Title: KIT, Mast/stem cell growth factor receptor Kit in Homo sapiens

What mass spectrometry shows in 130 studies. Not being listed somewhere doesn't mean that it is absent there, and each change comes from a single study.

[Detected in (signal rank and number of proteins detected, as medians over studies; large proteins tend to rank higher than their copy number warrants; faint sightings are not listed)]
adipose tissue mast cells: #88 of 3000 (1 study)
skin-derived mast cells: #200 of 4100 (1 study)
skin mast cells: #180 of 2900 (1 study)
medulla oblongata: #200 of 2900 (1 study)
parietal cortex: #350 of 3700 (1 study)
occipital cortex: #400 of 3800 (1 study)
Ewing sarcoma cells: #590 of 7300 (1 study)
Kasumi-1 cells: #650 of 5200 (2 studies, 57 to 1200)
CD34+ bone marrow cells: #600 of 4100 (1 study)
ovary: #570 of 2300 (1 study)
adrenal gland: #770 of 3600 (1 study)
COR-L24 cells: #1300 of 8500 (1 study)
testis: #660 of 2000 (1 study)
cerebrospinal fluid: #460 of 920 (15 studies, middle half 410 to 520)
blood plasma: #360 of 560 (8 studies, middle half 340 to 400)
hCMEC/D3 cells: #880 of 3200 (1 study)
anus: #790 of 2600 (1 study)
tonsil: #760 of 2200 (1 study)
hematopoietic stem cells: #1100 of 3500 (1 study)
placenta: #900 of 2500 (1 study)
seminal vesicle: #780 of 1800 (1 study)
ME-1 cells: #1400 of 5800 (1 study)
thyroid: #860 of 2200 (1 study)
K029A cells: #1500 of 6600 (1 study)
UT-7 cells: #1600 of 5900 (1 study)
cerebellum: #1200 of 3400 (2 studies, 580 to 1900)
CA1 region of hippocampus: #1600 of 5300 (1 study)
urine: #960 of 1900 (4 studies, 630 to 1400)
hippocampal graft (Homo sapiens with Mus musculus): #1900 of 7600 (1 study)
induced hepatocytes: #1700 of 5900 (1 study)
hippocampus: #1700 of 4700 (2 studies, 1200 to 2100)
TEX cells: #2200 of 6800 (1 study)
MNT-1 cells: #2000 of 5800 (2 studies, 1300 to 2700)
SET-2 cells: #2100 of 5900 (1 study)
heart: #1200 of 2000 (1 study)
pelvis bone marrow: #2100 of 5500 (1 study)
prefrontal cortex: #2700 of 8500 (1 study)
NCI-H660 cells: #2900 of 9500 (1 study)
GAMG cells: #2400 of 6600 (1 study)
cerebral cortex: #2400 of 6100 (2 studies, 1500 to 3300)
prostate: #1500 of 2500 (1 study)
1411H cells: #1400 of 2100 (1 study)
endometrium: #2000 of 4000 (1 study)
SaOS-2 cells: #2700 of 7000 (1 study)
colon: #2200 of 4600 (2 studies, 930 to 3600)
aortic endothelial cells: #2100 of 3700 (1 study)
Purkinje cells: #2000 of 3400 (1 study)
vertebra bone marrow: #2700 of 5400 (1 study)
AML blasts: #2600 of 5000 (1 study)
A673 cells: #3100 of 6300 (1 study)
THP-1 cells: #3300 of 6600 (2 studies, 2800 to 3800)
entorhinal cortex: #2900 of 4800 (1 study)
skin: #3000 of 5200 (1 study)
cerebral organoids: #3800 of 7800 (1 study)
Merkel cell carcinoma xenograft tumor (Homo sapiens with Mus musculus): #4600 of 11000 (1 study)
leukemic stem/progenitor cells: #3900 of 7800 (1 study)
melanoma: #3800 of 7300 (1 study)
HEL92.1.7 cells: #3500 of 5800 (1 study)
ovarian carcinoma: #3000 of 4400 (1 study)
KBM-7 cells: #4100 of 7500 (1 study)
hESC-derived organoids: #4000 of 7200 (1 study)
NB4 cells: #3700 of 6000 (1 study)
SD-1 cells: #3600 of 5700 (1 study)
dermal microvascular endothelial cells: #3900 of 6500 (1 study)
germinal vesicle oocytes: #3900 of 6000 (1 study)
MRC-5 cells: #3800 of 5900 (1 study)
embryoid bodies: #5100 of 9500 (1 study)
D283 Med cells: #5200 of 9600 (1 study)
cardiac endothelial cells: #4900 of 8400 (1 study)
HEK293 cells: #4900 of 8300 (4 studies, 510 to 7100)
mobilized peripheral blood CD34+ cells: #5000 of 8300 (1 study)
induced pluripotent stem cells: #5100 of 8500 (4 studies, 2700 to 5400)
breast: #5000 of 7300 (1 study)
TT cells: #5700 of 8100 (1 study)
iPSC-derived dopaminergic neurons: #6000 of 8800 (1 study)
PSN1 cells: #6200 of 8900 (1 study)

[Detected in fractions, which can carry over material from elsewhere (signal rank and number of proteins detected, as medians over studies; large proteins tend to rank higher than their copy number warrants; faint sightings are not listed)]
plasma cells, cell surface: #67 of 3500 (1 study)
metastatic melanoma tissue, extracellular vesicles: #180 of 6000 (1 study)
Ewing sarcoma xenograft tumors, plasma membrane (Homo sapiens with Mus musculus): #100 of 1800 (1 study)
HFFF-TERT fibroblasts, cell surface: #160 of 1900 (2 studies, 120 to 200)
C91/PL cells, virions (Homo sapiens with Human T-lymphotropic virus 1): #180 of 2100 (1 study)
blood serum, depleted of abundant proteins: #130 of 710 (2 studies, 94 to 160)
blood plasma, perchloric acid-soluble fraction: #140 of 660 (1 study)
T128 cells, cell surface: #340 of 2800 (1 study)
blood plasma, depleted of abundant proteins: #220 of 1100 (5 studies, 66 to 340)
MEG-01 cells, secretome: #370 of 2300 (1 study)
HEK293T cells, lysosomes: #520 of 2600 (1 study)
HEK293T cells, extracellular vesicles: #540 of 2500 (1 study)

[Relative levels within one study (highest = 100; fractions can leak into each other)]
HCC1187 cells 100, HCC70 cells 73, SK-BR-3 cells 35, MCF7 cells 35, down to HCC1954 cells 29
MDA-MB-157 cells 100, HCC1143 cells 26, SUM149PT cells 24, MCF7 cells 23, down to T47D cells 15
HCC1599 cells 100, HCC2157 cells 62, SUM185PE cells 21, HCC1937 cells 20, down to BT-549 cells 17
Kasumi-1 cells 100, ME-1 cells 91, UT-7 cells 72, SET-2 cells 46, down to Mono-Mac-6 cells 4
COG-LL-332h cells 100, TALL-104 cells 79, PEER cells 78, BE-13 cells 62, down to ALL-PO cells 6
COR-L24 cells 100, TT cells 6
GAMG cells 100, HepG2 cells 2, LNCaP cells 2, K562 cells 1, down to HEK293 cells 1

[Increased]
blood plasma fractions of elderly patients after depletion of abundant proteins | activated platelet-rich plasma vs platelet-poor plasma | 1.6× (n=32)
serum from human adults depleted of abundant proteins | 4 months after COVID-19 vs acute phase | 1.7× (n=16)
human CHLA-10 Ewing sarcoma cells with doxycycline-inducible EWSR1-FLI1 shRNA | doxycycline-induced EWSR1-FLI1 knockdown vs untreated | 2.7× (n=3)
embryoid bodies differentiated from human H9 embryonic stem cells vs human H9 embryonic stem cells | embryoid body differentiation vs undifferentiated stem cells | 1.3× (n=3)
synaptosomes from postmortem human frontal cortex | C9ORF72 frontotemporal dementia vs control | 1.8× (n=10)
CD34-positive hematopoietic stem cells from mobilized peripheral blood of healthy donors, expanded in vitro | 14 days on 3D PDMS scaffolds vs day 0 | 2.2× (n=4)
hepatic progenitor cells (day 9 of differentiation) derived from human embryonic stem cells | HNF4A DNA-binding domain deletion vs wild type, at day 9 | 2× (n=4)
induced hepatocytes differentiated from human iPSCs in culture vs human induced pluripotent stem cells | induced hepatocytes vs iPSCs, both control | 2.1× (n=5)
human induced pluripotent stem cells differentiated into keratinocytes in culture | day 17 of differentiation vs day 0 | 1.7× (n=5)
human Ff-I01 iPSCs differentiated into hepatocyte-like cells in 2D culture | day 4 of differentiation vs day 0 iPSCs | 2.7× (n=2)
human Ff-I01 iPSCs differentiated into hepatocyte-like cells in 2D culture | day 7 of differentiation vs day 0 iPSCs | 3.9× (n=3)
human Ff-I01 iPSCs differentiated into hepatocyte-like cells in 2D culture | day 9 of differentiation vs day 0 iPSCs | 4.8× (n=3)
human Ff-I01 iPSCs differentiated into hepatocyte-like cells in 2D culture | day 11 of differentiation vs day 0 iPSCs | 4.5× (n=3)
human Ff-I01 iPSCs differentiated into hepatocyte-like cells in 2D culture | day 13 of differentiation vs day 0 iPSCs | 2.7× (n=3)
human K029A melanoma cells | pitavastatin (24 h) vs DMSO, in BRAF-inhibitor resistant cells | 1.4× (n=3)
human OCI-Ly18 diffuse large B cell lymphoma cells | EZH2 inhibitor vs DMSO | 1.7× (n=4)
human OCI-Ly18 diffuse large B cell lymphoma cells | DOT1L inhibitor plus EZH2 inhibitor vs DMSO | 3.3× (n=4)
human SW1222 colorectal cancer cells | hypoxia vs normoxia, both at pH 7.4 | quantified only in hypoxia pH 7.4 (n=3)
laser-microdissected grey matter of temporal cortex from human post-mortem brain | semantic dementia vs non-demented controls | 1.7× (n=22)
formalin-fixed paraffin-embedded testis biopsies from men with azoospermia | Sertoli cell only syndrome vs obstructive azoospermia with normal spermatogenesis | 2.5× (n=9)
human WI-38 fibroblast cells | aging vs control | 2.8×

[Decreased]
high-abundance-protein-depleted serum from adult humans | COVID-19 patients vs healthy controls | 1.4× (n=7)
surgically resected breast tissue from patients with triple-negative breast cancer | triple-negative breast tumor vs matched adjacent non-tumor tissue | 1.8× (n=9)
human CHLA-25 Ewing sarcoma cells with doxycycline-inducible EWSR1-ERG shRNA | doxycycline-induced EWSR1-ERG knockdown vs untreated | 1.6× (n=3)
extracellular vesicles isolated from the interstitium of human colon tissue | colon tumour vs non-tumour mucosa | 2.8× (n=10)
FACS-sorted erythroid cells from in vitro differentiation of human CD34+ hematopoietic stem and progenitor cells | late basophilic stage vs proerythroblast/early basophilic stage | 1.9× (n=4)
FACS-sorted erythroid cells from in vitro differentiation of human CD34+ hematopoietic stem and progenitor cells | polychromatophilic stage vs late basophilic stage | 2.8× (n=4)
human HEK293 wild-type cells | hypoxia (1% O2, 1 week) vs normoxia (21% O2) | quantified only in Normoxia (n=3)
human HEK293T cells | abasic-modified miR-34a vs negative control siRNA | 1.3× (n=5)
hepatic progenitor cells (day 9 of differentiation) derived from human embryonic stem cells | HNF4A SUMO consensus motif mutant (K365R, D367A) vs wild type, at day 9 | quantified only in Day 9 WT (n=4)
human HFFF-TERT fibroblasts, cell-surface glycoprotein enrichment | vaccinia virus infection (18 h) vs mock | 4.3× (n=2)
human HMC3 microglial cells | narciclasine (24 h) vs DMSO | 1.5× (n=3)
human HMC3 microglial cells | Torin2 (24 h) vs DMSO | 1.6× (n=3)
NP-40-insoluble fraction of human IMR90 lung fibroblasts | replicative senescent vs proliferative, both ATP-supplemented | quantified only in Proliferative ATP (n=4)
proliferative early-passage human IMR90 lung fibroblasts | hydrogen peroxide (2 h, lysed 24 h later) vs untreated | quantified only in untreated (n=3)
H9 human embryonic stem cells differentiating into induced neurons by NGN2 induction | day 1 vs day 0 of neuronal differentiation | 2.3× (n=2)
H9 human embryonic stem cells differentiating into induced neurons by NGN2 induction | day 2 vs day 0 of neuronal differentiation | 3.1× (n=2)
H9 human embryonic stem cells differentiating into induced neurons by NGN2 induction | day 4 vs day 0 of neuronal differentiation | 5.1× (n=2)
H9 human embryonic stem cells differentiating into induced neurons by NGN2 induction | day 6 vs day 0 of neuronal differentiation | 4.2× (n=2); this study has 3 more such comparisons
human iPSC-derived cardiomyocytes | day 60 vs day 5 of maturation, wild type | quantified only in WT day 5 (n=3)
human K029A melanoma cells | chronic BRAF-inhibitor resistant vs parental, both DMSO-treated | 25× (n=3)
lung tissue of non-small cell lung cancer patients | lung tumor vs normal tumor-adjacent tissue | 1.7× (n=25)
early-stage non-small cell lung cancer tumours | squamous cell carcinoma vs adenocarcinoma | 1.3× (n=32)
human MEG-01 megakaryoblastic cells | wild-type FLI1 overexpression vs empty vector | 1.7× (n=4)
human MHH-ES-1 Ewing sarcoma cells with doxycycline-inducible EWSR1-FLI1 shRNA | doxycycline-induced EWSR1-FLI1 knockdown vs untreated | 2.4× (n=3)
human SW1222 colorectal cancer cells | acidic pH 6.4 vs pH 7.4, both in hypoxia | 4.6× (n=3)

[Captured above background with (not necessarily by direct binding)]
cell surface of human 293T cells | biotinylated glycoproteins vs non-biotinylated background, TECPR2 mutant cells | 130× (n=4)
streptavidin pull-downs of biotinylated proteins from human HMC-1.2 mast cell leukemia cells expressing IRE1α-TurboID vs streptavidin pull-downs of biotinylated proteins from human HMC-1.2 mast cell leukemia cells expressing V5-TurboID | IRE1α-TurboID vs V5-TurboID control, both with DMSO | quantified only in IRE1a DMSO (n=3)
streptavidin pull-downs of biotinylated proteins from human HMC-1.2 mast cell leukemia cells expressing IRE1α-TurboID vs streptavidin pull-downs of biotinylated proteins from human HMC-1.2 mast cell leukemia cells expressing V5-TurboID | IRE1α-TurboID vs V5-TurboID control, both with tunicamycin | 4.2× (n=3)
streptavidin pull-downs of biotinylated proteins from human HMC-1.2 mast cell leukemia cells expressing IRE1β-TurboID vs streptavidin pull-downs of biotinylated proteins from human HMC-1.2 mast cell leukemia cells expressing V5-TurboID | IRE1β-TurboID vs V5-TurboID control, both with DMSO | quantified only in IRE1b DMSO (n=3)
streptavidin pull-downs of biotinylated proteins from human HMC-1.2 mast cell leukemia cells expressing IRE1β-TurboID vs streptavidin pull-downs of biotinylated proteins from human HMC-1.2 mast cell leukemia cells expressing V5-TurboID | IRE1β-TurboID vs V5-TurboID control, both with tunicamycin | 3.3× (n=3)
streptavidin pull-downs of cell-surface proximity-labelled human MEL562 melanoma cells | TLR7 probe vs IgG control | 16× (n=3)

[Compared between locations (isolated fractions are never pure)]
cortical brain tissue of healthy adult humans | isolated cerebral vessels vs bulk cortical tissue | 2.9× lower (n=4)
Homo sapiens cerebrospinal fluid | extracellular vesicles vs input CSF | 2.8× lower (n=2, technical repeats)

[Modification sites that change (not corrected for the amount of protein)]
S688 phosphorylation (P10721): human skin-derived mast cells cultured from skin | SCF (8 min) vs untreated | 2.4× higher (n=3)
S688 phosphorylation (P10721): human skin-derived mast cells cultured from skin | SCF (30 min) vs untreated | 2.9× higher (n=3)
S688 phosphorylation (P10721): human skin-derived mast cells cultured from foreskin tissue | SCF (8 min) vs untreated | 2.8× higher (n=3)
S688 phosphorylation (P10721): human skin-derived mast cells cultured from foreskin tissue | SCF (30 min) vs untreated | 2.9× higher (n=3)
S746 phosphorylation (P10721): human DLD-1 cells | 10% serum (10 min) vs untreated | 20× higher (n=4)
S746 phosphorylation (P10721): human skin-derived mast cells cultured from skin | SCF (8 min) vs untreated | 1.7× higher (n=3)
S746 phosphorylation (P10721): human skin-derived mast cells cultured from foreskin tissue | SCF (8 min) vs untreated | 1.7× higher (n=3)
S954 phosphorylation (P10721): human skin-derived mast cells cultured from skin | SCF (8 min) vs untreated | 16× higher (n=3)
S959 phosphorylation (P10721): human DLD-1 cells | 10% serum (10 min) vs untreated | 8.1× higher (n=4)
S959 phosphorylation (P10721): human skin-derived mast cells cultured from skin | SCF (8 min) vs untreated | 8.4× higher (n=3)
S959 phosphorylation (P10721): human skin-derived mast cells cultured from skin | SCF (30 min) vs untreated | 9.6× higher (n=3)
S959 phosphorylation (P10721): human skin-derived mast cells cultured from foreskin tissue | SCF (8 min) vs untreated | 12× higher (n=3)
S959 phosphorylation (P10721): human skin-derived mast cells cultured from foreskin tissue | SCF (30 min) vs untreated | 9.6× higher (n=3)
S962 phosphorylation (P10721): human skin-derived mast cells cultured from skin | SCF (30 min) vs untreated | 3.3× higher (n=3)
S962 phosphorylation (P10721): human skin-derived mast cells cultured from foreskin tissue | SCF (30 min) vs untreated | 3.3× higher (n=3)
S965 phosphorylation (P10721): human skin-derived mast cells cultured from skin | SCF (8 min) vs untreated | 3.8× higher (n=3)
S965 phosphorylation (P10721): human skin-derived mast cells cultured from skin | SCF (30 min) vs untreated | 10× higher (n=3)
S965 phosphorylation (P10721): human skin-derived mast cells cultured from foreskin tissue | SCF (8 min) vs untreated | 3.8× higher (n=3)
S965 phosphorylation (P10721): human skin-derived mast cells cultured from foreskin tissue | SCF (30 min) vs untreated | 10× higher (n=3)
S966 phosphorylation (P10721): human skin-derived mast cells cultured from skin | SCF (8 min) vs untreated | quantified only in SCF 8 min (n=3)
S966 phosphorylation (P10721): human skin-derived mast cells cultured from foreskin tissue | SCF (8 min) vs untreated | quantified only in SCF 8 min (n=3)
S967 phosphorylation (P10721): human DLD-1 cells | 10% serum (10 min) vs untreated | 5.5× lower (n=4)
S967 phosphorylation (P10721): human skin-derived mast cells cultured from skin | SCF (8 min) vs untreated | 4.6× lower (n=3)
S967 phosphorylation (P10721): human skin-derived mast cells cultured from skin | SCF (30 min) vs untreated | 3.6× lower (n=3)
S967 phosphorylation (P10721): human skin-derived mast cells cultured from foreskin tissue | SCF (8 min) vs untreated | 4.6× lower (n=3)
S967 phosphorylation (P10721): human skin-derived mast cells cultured from foreskin tissue | SCF (30 min) vs untreated | 3.6× lower (n=3)
Y568 phosphorylation (P10721): human skin-derived mast cells cultured from skin | SCF (8 min) vs untreated | 8.3× higher (n=3)
Y568 phosphorylation (P10721): human skin-derived mast cells cultured from skin | SCF (30 min) vs untreated | 3.8× higher (n=3)
Y568 phosphorylation (P10721): human skin-derived mast cells cultured from foreskin tissue | SCF (8 min) vs untreated | 8.3× higher (n=3)
Y568 phosphorylation (P10721): human skin-derived mast cells cultured from foreskin tissue | SCF (30 min) vs untreated | 3.8× higher (n=3)
Y570 phosphorylation (P10721): human skin-derived mast cells cultured from skin | SCF (8 min) vs untreated | quantified only in SCF 8 min (n=3)
Y609 phosphorylation (P10721): human skin-derived mast cells cultured from skin | SCF (8 min) vs untreated | 4.2× higher (n=3)
Y609 phosphorylation (P10721): human skin-derived mast cells cultured from skin | SCF (30 min) vs untreated | 9× higher (n=3)
Y609 phosphorylation (P10721): human skin-derived mast cells cultured from foreskin tissue | SCF (8 min) vs untreated | 4.2× higher (n=3)
Y609 phosphorylation (P10721): human skin-derived mast cells cultured from foreskin tissue | SCF (30 min) vs untreated | 9× higher (n=3)
Y703 phosphorylation (P10721): human skin-derived mast cells cultured from skin | SCF (8 min) vs untreated | 19× higher (n=3)
Y721 phosphorylation (P10721): human skin-derived mast cells cultured from skin | SCF (8 min) vs untreated | 2.3× higher (n=3)
Y721 phosphorylation (P10721): human skin-derived mast cells cultured from foreskin tissue | SCF (8 min) vs untreated | 2.3× higher (n=3)
Y747 phosphorylation (P10721): human skin-derived mast cells cultured from skin | SCF (8 min) vs untreated | 27× higher (n=3)
Y747 phosphorylation (P10721): human skin-derived mast cells cultured from skin | SCF (30 min) vs untreated | 16× higher (n=3)
Y747 phosphorylation (P10721): human skin-derived mast cells cultured from foreskin tissue | SCF (8 min) vs untreated | 27× higher (n=3)
Y747 phosphorylation (P10721): human skin-derived mast cells cultured from foreskin tissue | SCF (30 min) vs untreated | 16× higher (n=3)
Y823 phosphorylation (P10721): human skin-derived mast cells cultured from skin | SCF (8 min) vs untreated | 8.2× higher (n=3)
Y823 phosphorylation (P10721): human skin-derived mast cells cultured from skin | SCF (30 min) vs untreated | 20× higher (n=3)
Y823 phosphorylation (P10721): human skin-derived mast cells cultured from foreskin tissue | SCF (8 min) vs untreated | 11× higher (n=3)
Y823 phosphorylation (P10721): human skin-derived mast cells cultured from foreskin tissue | SCF (30 min) vs untreated | 20× higher (n=3)
Y900 phosphorylation (P10721): human skin-derived mast cells cultured from skin | SCF (8 min) vs untreated | quantified only in SCF 8 min (n=3)
Y936 phosphorylation (P10721): human skin-derived mast cells cultured from skin | SCF (8 min) vs untreated | 2× higher (n=3)
Y936 phosphorylation (P10721): human skin-derived mast cells cultured from skin | SCF (30 min) vs untreated | 2× higher (n=3)
Y936 phosphorylation (P10721): human skin-derived mast cells cultured from foreskin tissue | SCF (8 min) vs untreated | 2× higher (n=3)
Y936 phosphorylation (P10721): human skin-derived mast cells cultured from foreskin tissue | SCF (30 min) vs untreated | 2× higher (n=3)